**Homo sapiens SNX21 – Sorting nexin-21**

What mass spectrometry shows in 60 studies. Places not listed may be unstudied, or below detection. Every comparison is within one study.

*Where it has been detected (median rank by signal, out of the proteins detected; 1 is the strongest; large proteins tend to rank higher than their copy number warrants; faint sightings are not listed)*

cultured adipocytes  #1700 of 6000 (1 study)
synovial fibroblasts  #2700 of 6000 (1 study)
skin organoid epidermis  #3000 of 7100 (1 study)
subcutaneous adipose tissue  #2400 of 3900 (1 study)
MDA-MB-231 cells  #3400 of 7800 (2 studies, 3000 to 3800)
renal proximal tubular epithelial cells (Homo sapiens with BK polyomavirus)  #3400 of 7500 (1 study)
renal proximal tubular epithelial cells  #3400 of 7500 (1 study)
OV81.2 cells  #3600 of 7200 (1 study)
bone marrow mesenchymal stromal cells  #3300 of 5800 (1 study)
1321N1 cells  #4500 of 11000 (1 study)
dental pulp stem cells  #2900 of 4400 (1 study)
BT-549 cells  #3900 of 7500 (1 study)
mesangial cells  #3800 of 6800 (1 study)
urothelial cells (Homo sapiens with BK polyomavirus)  #4000 of 7500 (1 study)
synovial membrane  #4100 of 7000 (1 study)
HFFF-TERT fibroblasts  #3700 of 5700 (1 study)
induced pluripotent stem cells  #4400 of 8000 (1 study)
mesenchymal stem cells  #3900 of 6300 (1 study)
HFFF-TERT fibroblasts (Homo sapiens with Vaccinia virus)  #3800 of 5800 (1 study)
U-87 MG cells  #4500 of 7900 (2 studies, 4300 to 4700)
glioma stem cells  #4700 of 8500 (2 studies, 3400 to 6000)
urothelial cells  #4600 of 7500 (1 study)
HEK293T cells  #5000 of 9000 (2 studies, 3600 to 6500)
GAMG cells  #4400 of 7000 (2 studies, 4200 to 4700)
cancer cell lines  #4600 of 7300 (1 study)
organotypic epidermis  #4600 of 6700 (1 study)
SK-MEL-28 cells  #5800 of 11000 (1 study)
lentoid bodies  #5400 of 8700 (1 study)
MCF7 cells  #5000 of 7400 (2 studies, 4300 to 5700)
PC-3 cells  #5300 of 8300 (2 studies, 4800 to 5900)
A375 cells  #5400 of 8500 (2 studies, 4900 to 6000)
LM2 cells  #5100 of 7400 (1 study)
RKO cells  #5200 of 7400 (1 study)
HCT116 cells  #6000 of 9900 (2 studies, 5800 to 6200)
colorectal tumor  #6700 of 10000 (1 study)
MDA-MB-468 cells  #7200 of 11000 (1 study)
iPSC-derived cardiomyocytes  #7600 of 11000 (1 study)

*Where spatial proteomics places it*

cytosol  U2OS cells, NCI-H2009 cells, HEK293 cells, SGBS adipocytes

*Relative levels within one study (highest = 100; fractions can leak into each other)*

endometrium cancer cell lines 100, central nervous system cancer cell lines 86, thyroid cancer cells 72, skin cancer cell lines 64, down to haematopoietic and lymphoid cancer cell lines 21
HCC1569 cells 100, SK-BR-3 cells 82, BT-549 cells 58, MCF7 cells 56, down to HCC1187 cells 41

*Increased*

human A375 melanoma cells; vemurafenib (24 h) vs untreated: 1.8-fold (n=3)
human ASC/TERT1 adipose-derived mesenchymal stem cells carrying an empty vector; osteogenic induction for 14 days vs growth medium (day 0), mock control cells: 3.1-fold (n=3)
human ASC/TERT1 adipose-derived mesenchymal stem cells carrying a control shRNA vector; osteogenic induction for 14 days vs growth medium (day 0), control shRNA cells: 3.4-fold (n=3)
human GSC456 glioblastoma stem cells; YRDC knockdown vs control knockdown, both in high threonine medium: 1.4-fold (n=4)
proliferative early-passage human IMR90 lung fibroblasts; Inflachromene (5 days) vs untreated: 1.8-fold (n=3)
proliferative early-passage human IMR90 lung fibroblasts; serum starvation (0.01% FBS, 1 day) vs complete medium: 1.6-fold (n=3)
immortalized human KM155C25 skeletal muscle satellite cells; differentiation day 1 (24 h) vs proliferating myoblasts (day -1): 1.7-fold (n=3)
immortalized human KM155C25 skeletal muscle satellite cells; differentiation day 2 (48 h) vs proliferating myoblasts (day -1): 1.8-fold (n=3)
immortalized human KM155C25 skeletal muscle satellite cells; differentiation day 3 (72 h) vs proliferating myoblasts (day -1): 2-fold (n=3)
immortalized human KM155C25 skeletal muscle satellite cells; differentiation day 4 (96 h) vs proliferating myoblasts (day -1): 1.9-fold (n=3)
human LNCaP cells; compound T (48 h) vs DMSO: 1.7-fold (n=3)
human MCF7 breast cancer cells; long-term estrogen-deprived (LTED) cells in their own estrogen-free medium vs parental cells in normal medium: 2.4-fold (n=3)
human MCF7 breast cancer cells; tamoxifen-resistant (TAMR) cells with 4-hydroxytamoxifen vs parental cells in normal medium: 3.4-fold (n=3)
human MDA-MB-231 breast cancer cells; palbociclib (7 days) vs DMSO, in serum-containing medium: 1.4-fold (n=2)
human PANC-1 pancreatic cancer cells; RMC-7977 (168 h) vs DMSO: 1.6-fold (n=3)
human ReNcell neural stem cells differentiated into neurons; day 8 vs day 0 of neuronal induction, 2D culture: 1.4-fold (n=2)
human ReNcell neural stem cells differentiated into neurons; day 18 vs day 0 of neuronal induction, 2D culture: 1.5-fold (n=2)
human ReNcell neural stem cells differentiated into neurons; day 3 vs day 0 of neuronal induction, 3D culture: 1.3-fold (n=2)
human ReNcell neural stem cells differentiated into neurons; day 8 vs day 0 of neuronal induction, 3D culture: 1.4-fold (n=2)
human ReNcell neural stem cells differentiated into neurons; day 18 vs day 0 of neuronal induction, 3D culture: 1.3-fold (n=2)
human UM-Chor1 chordoma cells expressing Cas9; TBXT-inhibiting DARPin D4 vs control DARPin E3_5, both with non-targeting sgRNA: 2.3-fold (n=3)
human UM-Chor1 chordoma cells expressing Cas9; TBXT-inhibiting DARPin D4 vs control DARPin E3_5, both with IGFBP3 knockout: 1.7-fold (n=3)

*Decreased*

human 22Rv1 prostate cancer cells vs human RWPE-1 benign prostate epithelial cells; 22Rv1 prostate cancer cells vs benign RWPE-1 cells, both in MEM: quantified only in RWPE-1 MEM (n=3)
human bone marrow-derived mesenchymal stromal cells expanded in culture; adipogenic differentiation (14 days) vs undifferentiated: quantified only in MSC (n=5)
human gingival fibroblasts cultured in vitro; HSV-1 infection 36 h vs 0 h: 2-fold (n=3)
human gingival fibroblasts cultured in vitro; HSV-1 infection 48 h vs 0 h: 2.8-fold (n=3)
human gingival fibroblasts cultured in vitro; HSV-1 infection 72 h vs 0 h: 2.7-fold (n=3)
patient-derived GNS166 glioma stem cells cultured as adherent neural stem cell cultures; 5 µM FRB44 vs untreated: 1.9-fold (n=4)
human HEK293T cells; ATP5PD knockout vs wild type: 1.9-fold (n=3)
human HEK293T cells; MG132 vs DMSO in complete medium: 1.5-fold (n=4)
human HEK293T cells; MG132 vs DMSO in cysteine-free medium: 2.4-fold (n=4)
human induced pluripotent stem cells 201B7 vs human dermal fibroblasts HDF1388 in culture; iPSC 201B7 vs parental dermal fibroblasts: 8.9-fold (n=3)
laser-microdissected inner epidermis (excluding stratum corneum) of human skin biopsies; lesional vs non-lesional skin of psoriasis patients: 1.7-fold (n=8)
laser-microdissected inner epidermis (excluding stratum corneum) of human skin biopsies; lesional psoriasis skin vs healthy control skin: 1.9-fold (n=8)
human induced pluripotent stem cells differentiated into keratinocytes in culture; day 17 of differentiation vs day 0: 1.8-fold (n=5)
human Ff-I01 iPSCs differentiated into hepatocyte-like cells in 2D culture; day 13 of differentiation vs day 0 iPSCs: 1.9-fold (n=3)
human Ff-I01 iPSCs differentiated into hepatocyte-like cells in 2D culture; day 17 of differentiation vs day 0 iPSCs: 2.4-fold (n=2)
human Ff-I01 iPSCs differentiated into hepatocyte-like cells in 2D culture; day 21 of differentiation vs day 0 iPSCs: 2.3-fold (n=3)
human LNCaP prostate cancer cells vs human RWPE-1 benign prostate epithelial cells; LNCaP prostate cancer cells vs benign RWPE-1 cells, both in MEM: quantified only in RWPE-1 MEM (n=3)
early-stage non-small cell lung cancer tumours; large cell neuroendocrine carcinoma vs adenocarcinoma: 1.5-fold (n=10)
human PSN1 pancreatic cancer cells; JNJ-64619178 plus indisulam (96 h) vs DMSO: 1.9-fold (n=8)

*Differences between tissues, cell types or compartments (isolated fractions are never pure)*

Homo sapiens; fibroblast-like synoviocytes vs mesenchymal stromal cells: 1.6-fold higher (n=5)